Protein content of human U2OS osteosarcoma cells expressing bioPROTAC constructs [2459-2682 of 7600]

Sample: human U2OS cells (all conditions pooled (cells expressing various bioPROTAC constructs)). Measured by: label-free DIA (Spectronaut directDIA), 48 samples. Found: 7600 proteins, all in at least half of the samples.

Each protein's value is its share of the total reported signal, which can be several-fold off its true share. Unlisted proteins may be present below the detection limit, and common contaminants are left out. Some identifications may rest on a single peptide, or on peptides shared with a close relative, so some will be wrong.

| gene | name | share (ppm) |
| --- | --- | --- |
| RBM34 | RNA-binding protein 34 | 36 |
| LRRFIP2 | Leucine-rich repeat flightless-interacting protein 2 | 36 |
| SDF2L1 | Stromal cell-derived factor 2-like protein 1 | 36 |
| NDUFAF2 | NADH dehydrogenase [ubiquinone] 1 alpha subcomplex assembly factor 2 | 36 |
| EXOC1 | Exocyst complex component 1 | 36 |
| SFXN3 | Sideroflexin-3 | 36 |
| STK10 | Serine/threonine-protein kinase 10 | 36 |
| PBRM1 | Protein polybromo-1 | 36 |
| PDE12 | 2',5'-phosphodiesterase 12 | 36 |
| CCS | Copper chaperone for superoxide dismutase | 36 |
| FAHD2A | Oxaloacetate tautomerase FAHD2A, mitochondrial | 36 |
| FANCD2 | Fanconi anemia group D2 protein | 36 |
| LANCL2 | LanC-like protein 2 | 36 |
| COPS7A | COP9 signalosome complex subunit 7a | 36 |
| CASP4 | Caspase-4 | 36 |
| ATP6AP2 | Renin receptor | 36 |
| EPHX1 | Epoxide hydrolase 1 | 36 |
| PIP4K2B | Phosphatidylinositol 5-phosphate 4-kinase type-2 beta | 36 |
| NUP43 | Nucleoporin Nup43 | 36 |
| ECI2 | Enoyl-CoA delta isomerase 2 | 36 |
| STAM2 | Signal transducing adapter molecule 2 | 36 |
| NAA35 | N-alpha-acetyltransferase 35, NatC auxiliary subunit | 36 |
| ANKHD1 | Ankyrin repeat and KH domain-containing protein 1 | 36 |
| VPS45 | Vacuolar protein sorting-associated protein 45 | 36 |
| ADPRS | ADP-ribosylhydrolase ARH3 | 36 |
| HKDC1 | Hexokinase HKDC1 | 36 |
| LSG1 | Large subunit GTPase 1 homolog | 36 |
| CD46 | Membrane cofactor protein | 36 |
| GTF3C1 | General transcription factor 3C polypeptide 1 | 36 |
| ACBD6 | Acyl-CoA-binding domain-containing protein 6 | 36 |
| NDUFAB1 | Acyl carrier protein, mitochondrial | 36 |
| CORO7 | Coronin-7 | 36 |
| TIMM10 | Mitochondrial import inner membrane translocase subunit Tim10 | 36 |
| SEC23B | Protein transport protein Sec23B | 36 |
| EMP3 | Epithelial membrane protein 3 | 36 |
| DNAJA4 | DnaJ homolog subfamily A member 4 | 36 |
| ATP5F1C | ATP synthase F(1) complex subunit gamma, mitochondrial | 36 |
| ARHGEF40 | Rho guanine nucleotide exchange factor 40 | 36 |
| L1CAM | Neural cell adhesion molecule L1 | 36 |
| WDHD1 | WD repeat and HMG-box DNA-binding protein 1 | 36 |
| EDC3 | Enhancer of mRNA-decapping protein 3 | 36 |
| TMEM33 | Transmembrane protein 33 | 36 |
| LRP1 | Prolow-density lipoprotein receptor-related protein 1 | 36 |
| MRPL42 | Large ribosomal subunit protein mL42 | 36 |
| FNBP4 | Formin-binding protein 4 | 35 |
| CMTR1 | Cap-specific mRNA (nucleoside-2'-O-)-methyltransferase 1 | 35 |
| ABCF2 | ATP-binding cassette sub-family F member 2 | 35 |
| STRN | Striatin | 35 |
| SCARB1 | Scavenger receptor class B member 1 | 35 |
| SMG8 | Nonsense-mediated mRNA decay factor SMG8 | 35 |
| DHRS4 | Dehydrogenase/reductase SDR family member 4 | 35 |
| HMMR | Hyaluronan mediated motility receptor | 35 |
| CASP7 | Caspase-7 | 35 |
| PREPL | Prolyl endopeptidase-like | 35 |
| THOC1 | THO complex subunit 1 | 35 |
| ZC3H14 | Zinc finger CCCH domain-containing protein 14 | 35 |
| MRPL17 | Large ribosomal subunit protein bL17m | 35 |
| TFCP2 | Alpha-globin transcription factor CP2 | 35 |
| TPBG | Trophoblast glycoprotein | 35 |
| CUL5 | Cullin-5 | 35 |
| NHERF1 | Na(+)/H(+) exchange regulatory cofactor NHE-RF1 | 35 |
| UTP20 | Small subunit processome component 20 homolog | 35 |
| PVR | Poliovirus receptor | 35 |
| LACTB | Serine beta-lactamase-like protein LACTB, mitochondrial | 35 |
| ANAPC7 | Anaphase-promoting complex subunit 7 | 35 |
| OSTF1 | Osteoclast-stimulating factor 1 | 35 |
| TMEM97 | Sigma intracellular receptor 2 | 35 |
| ELP5 | Elongator complex protein 5 | 35 |
| NKRF | NF-kappa-B-repressing factor | 35 |
| ATP6V1G1 | V-type proton ATPase subunit G 1 | 35 |
| WTAP | Pre-mRNA-splicing regulator WTAP | 35 |
| MRPL15 | Large ribosomal subunit protein uL15m | 35 |
| SSR3 | Translocon-associated protein subunit gamma | 35 |
| DLGAP4 | Disks large-associated protein 4 | 35 |
| BRD3 | Bromodomain-containing protein 3 | 35 |
| RNF40 | E3 ubiquitin-protein ligase BRE1B | 35 |
| ATG101 | Autophagy-related protein 101 | 35 |
| PIGT | GPI-anchor transamidase component PIGT | 35 |
| SZRD1 | SUZ RNA-binding domain-containing | 35 |
| SRSF10 | Serine/arginine-rich splicing factor 10 | 35 |
| SIRT1 | NAD-dependent protein deacetylase sirtuin-1 | 35 |
| WDR74 | WD repeat-containing protein 74 | 35 |
| BUB1B | Mitotic checkpoint serine/threonine-protein kinase BUB1 beta | 35 |
| ZNF148 | Zinc finger protein 148 | 35 |
| MRPL40 | Large ribosomal subunit protein mL40 | 35 |
| CCDC47 | PAT complex subunit CCDC47 | 34 |
| CTSC | Dipeptidyl peptidase 1 | 34 |
| RFC3 | Replication factor C subunit 3 | 34 |
| CHMP3 | Charged multivesicular body protein 3 | 34 |
| PGP | Glycerol-3-phosphate phosphatase | 34 |
| ZC2HC1A | Zinc finger C2HC domain-containing protein 1A | 34 |
| SMARCD2 | SWI/SNF-related matrix-associated actin-dependent regulator of chromatin subfamily D member 2 | 34 |
| TMEM230 | Transmembrane protein 230 | 34 |
| USP48 | Ubiquitin carboxyl-terminal hydrolase 48 | 34 |
| KIFBP | KIF-binding protein | 34 |
| TRMT112 | Multifunctional methyltransferase subunit TRM112-like protein | 34 |
| PIH1D1 | PIH1 domain-containing protein 1 | 34 |
| CTBP2 | C-terminal-binding protein 2 | 34 |
| CXADR | Coxsackievirus and adenovirus receptor | 34 |
| EXOC5 | Exocyst complex component 5 | 34 |
| PTCD3 | Small ribosomal subunit protein mS39 | 34 |
| AURKB | Aurora kinase B | 34 |
| GSTT1 | Glutathione S-transferase theta-1 | 34 |
| B4GALT1 | Beta-1,4-galactosyltransferase 1 | 34 |
| SVIL | Supervillin | 34 |
| RHEB | GTP-binding protein Rheb | 34 |
| TEX2 | Testis-expressed protein 2 | 34 |
| CCNE1 | G1/S-specific cyclin-E1 | 34 |
| NOC2L | Nucleolar complex protein 2 homolog | 34 |
| PON2 | Serum paraoxonase/arylesterase 2 | 34 |
| GEMIN4 | Gem-associated protein 4 | 34 |
| TBL2 | Transducin beta-like protein 2 | 34 |
| COMT | Catechol O-methyltransferase | 34 |
| RWDD1 | RWD domain-containing protein 1 | 34 |
| DUS1L | tRNA-dihydrouridine(16/17) synthase [NAD(P)(+)]-like | 34 |
| BCAT2 | Branched-chain-amino-acid aminotransferase, mitochondrial | 34 |
| COL6A1 | Collagen alpha-1(VI) chain | 34 |
| STRIP1 | Striatin-interacting protein 1 | 34 |
| AGK | Acylglycerol kinase, mitochondrial | 34 |
| NUP54 | Nucleoporin p54 | 34 |
| ZC3HAV1 | Zinc finger CCCH-type antiviral protein 1 | 34 |
| GCC2 | GRIP and coiled-coil domain-containing protein 2 | 34 |
| SP100 | Nuclear autoantigen Sp-100 | 34 |
| SLC35A4 | SLC35A4 upstream open reading frame protein | 34 |
| PAM | Peptidyl-glycine alpha-amidating monooxygenase | 34 |
| ZWILCH | Protein zwilch homolog | 34 |
| PTP4A2 | Protein tyrosine phosphatase type IVA 2 | 34 |
| NAA25 | N-alpha-acetyltransferase 25, NatB auxiliary subunit | 33 |
| PARVG | Gamma-parvin | 33 |
| POLR3A | DNA-directed RNA polymerase III subunit RPC1 | 33 |
| NUP188 | Nucleoporin NUP188 | 33 |
| SAC3D1 | SAC3 domain-containing protein 1 | 33 |
| CCDC90B | Coiled-coil domain-containing protein 90B, mitochondrial | 33 |
| SAMD4A | Protein Smaug homolog 1 | 33 |
| MRPS22 | Small ribosomal subunit protein mS22 | 33 |
| PDS5B | Sister chromatid cohesion protein PDS5 homolog B | 33 |
| TOP2B | DNA topoisomerase 2-beta | 33 |
| ARPIN | Arpin | 33 |
| PARN | Poly(A)-specific ribonuclease PARN | 33 |
| CDKN1A | Cyclin-dependent kinase inhibitor 1 | 33 |
| ELMO2 | Engulfment and cell motility protein 2 | 33 |
| PRKCA | Protein kinase C alpha type | 33 |
| ABLIM1 | Actin-binding LIM protein 1 | 33 |
| YTHDC1 | YTH domain-containing protein 1 | 33 |
| BRK1 | Protein BRICK1 | 33 |
| TPRKB | EKC/KEOPS complex subunit TPRKB | 33 |
| GOLGA7 | Golgin subfamily A member 7 | 33 |
| CTR9 | RNA polymerase-associated protein CTR9 homolog | 33 |
| MAP2K4 | Dual specificity mitogen-activated protein kinase kinase 4 | 33 |
| NUDT9 | ADP-ribose pyrophosphatase, mitochondrial | 33 |
| NCAPH2 | Condensin-2 complex subunit H2 | 33 |
| NDUFB1 | NADH dehydrogenase [ubiquinone] 1 beta subcomplex subunit 1 | 33 |
| FUNDC2 | FUN14 domain-containing protein 2 | 33 |
| MRPL9 | Large ribosomal subunit protein bL9m | 33 |
| DNAJC17 | DnaJ homolog subfamily C member 17 | 33 |
| HNRNPA1L2 | Heterogeneous nuclear ribonucleoprotein A1-like 2 | 33 |
| SERPINB1 | Leukocyte elastase inhibitor | 33 |
| KLHL13 | Kelch-like protein 13 | 33 |
| LETM1 | Mitochondrial proton/calcium exchanger protein | 33 |
| FDX1 | Adrenodoxin, mitochondrial | 33 |
| POGLUT3 | Protein O-glucosyltransferase 3 | 33 |
| WDR5 | WD repeat-containing protein 5 | 33 |
| KCTD14 | BTB/POZ domain-containing protein KCTD14 | 33 |
| NT5C2 | Cytosolic purine 5'-nucleotidase | 33 |
| SLC27A4 | Long-chain fatty acid transport protein 4 | 33 |
| APOOL | MICOS complex subunit MIC27 | 33 |
| RUFY2 | RUN and FYVE domain-containing protein 2 | 33 |
| PLCB2 | 1-phosphatidylinositol 4,5-bisphosphate phosphodiesterase beta-2 | 33 |
| GGPS1 | Geranylgeranyl pyrophosphate synthase | 33 |
| GMPPA | Mannose-1-phosphate guanylyltransferase regulatory subunit alpha | 33 |
| CADM1 | Cell adhesion molecule 1 | 33 |
| RFTN1 | Raftlin | 33 |
| ECH1 | Delta(3,5)-Delta(2,4)-dienoyl-CoA isomerase, mitochondrial | 33 |
| WDR3 | WD repeat-containing protein 3 | 33 |
| PRCP | Lysosomal Pro-X carboxypeptidase | 33 |
| NDRG2 | Protein NDRG2 | 33 |
| HLA-A | HLA class I histocompatibility antigen, A alpha chain | 33 |
| CMBL | Carboxymethylenebutenolidase homolog | 33 |
| COMMD10 | COMM domain-containing protein 10 | 33 |
| AGO2 | Protein argonaute-2 | 33 |
| DDX52 | Probable ATP-dependent RNA helicase DDX52 | 33 |
| DDX49 | Probable ATP-dependent RNA helicase DDX49 | 33 |
| SOWAHC | Ankyrin repeat domain-containing protein SOWAHC | 33 |
| UBR7 | Putative E3 ubiquitin-protein ligase UBR7 | 33 |
| UQCR10 | Cytochrome b-c1 complex subunit 9 | 33 |
| PPP6C | Serine/threonine-protein phosphatase 6 catalytic subunit | 32 |
| PPP6R3 | Serine/threonine-protein phosphatase 6 regulatory subunit 3 | 32 |
| ADAM10 | Disintegrin and metalloproteinase domain-containing protein 10 | 32 |
| EVA1A | Protein eva-1 homolog A | 32 |
| ZMYM3 | Zinc finger MYM-type protein 3 | 32 |
| RIMOC1 | RAB7A-interacting MON1-CCZ1 complex subunit 1 | 32 |
| MRPS7 | Small ribosomal subunit protein uS7m | 32 |
| UBE2R2 | Ubiquitin-conjugating enzyme E2 R2 | 32 |
| CTCF | Transcriptional repressor CTCF | 32 |
| MAD2L1 | Mitotic spindle assembly checkpoint protein MAD2A | 32 |
| SELENOK | Selenoprotein K | 32 |
| UQCRC2 | Cytochrome b-c1 complex subunit 2, mitochondrial | 32 |
| PHKA2 | Phosphorylase b kinase regulatory subunit alpha, liver isoform | 32 |
| KDM2A | Lysine-specific demethylase 2A | 32 |
| ABHD10 | Palmitoyl-protein thioesterase ABHD10, mitochondrial | 32 |
| BOLA1 | BolA-like protein 1 | 32 |
| PTPN2 | Tyrosine-protein phosphatase non-receptor type 2 | 32 |
| SGTB | Small glutamine-rich tetratricopeptide repeat-containing protein beta | 32 |
| ERBIN | Erbin | 32 |
| CCNH | Cyclin-H | 32 |
| UBA5 | Ubiquitin-like modifier-activating enzyme 5 | 32 |
| MAP7D1 | MAP7 domain-containing protein 1 | 32 |
| RBM24/RBM38 | RNA-binding protein 24 | 32 |
| ARL2BP | ADP-ribosylation factor-like protein 2-binding protein | 32 |
| MICALL1 | MICAL-like protein 1 | 32 |
| ETV6 | Transcription factor ETV6 | 32 |
| RPS6KA3 | Ribosomal protein S6 kinase alpha-3 | 32 |
| EDIL3 | EGF-like repeat and discoidin I-like domain-containing protein 3 | 32 |
| PURA | Transcriptional activator protein Pur-alpha | 32 |
| CDC16 | Cell division cycle protein 16 homolog | 32 |
| PRKACB | cAMP-dependent protein kinase catalytic subunit beta | 32 |
| MNAT1 | CDK-activating kinase assembly factor MAT1 | 32 |
| ASAH1 | Acid ceramidase | 32 |
| NRF1 | Nuclear respiratory factor 1 | 32 |
| EFL1 | Elongation factor-like GTPase 1 | 32 |
| ADI1 | Acireductone dioxygenase | 32 |
| BAK1 | Bcl-2 homologous antagonist/killer | 32 |
| CCDC43 | Coiled-coil domain-containing protein 43 | 32 |
| MRPL37 | Large ribosomal subunit protein mL37 | 32 |